== Canis lupus HADH – Hydroxyacyl-CoA dehydrogenase ==

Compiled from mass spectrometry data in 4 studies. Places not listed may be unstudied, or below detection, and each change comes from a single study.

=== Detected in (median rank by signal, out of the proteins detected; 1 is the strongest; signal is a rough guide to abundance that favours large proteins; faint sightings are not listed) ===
  endothelial colony-forming cells; no. 1200 of 7200 (1 study)
  MDCK cells (Canis lupus familiaris with Influenza A virus); no. 550 of 1300 (1 study)
  SI-6 cells (Canis lupus familiaris with Influenza A virus); no. 610 of 1300 (1 study)
  mammary tumor; no. 1400 of 2000 (1 study)

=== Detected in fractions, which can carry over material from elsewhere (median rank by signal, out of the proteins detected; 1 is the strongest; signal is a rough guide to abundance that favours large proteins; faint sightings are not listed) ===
  jejunum, mucus; no. 250 of 3500 (1 study)
  cecum, mucus; no. 230 of 2700 (1 study)
  duodenum, mucus; no. 260 of 3300 (1 study)
  ileum, mucus; no. 270 of 3100 (1 study)
  proximal colon, mucus; no. 280 of 3200 (1 study)
  distal colon, mucus; no. 320 of 3600 (1 study)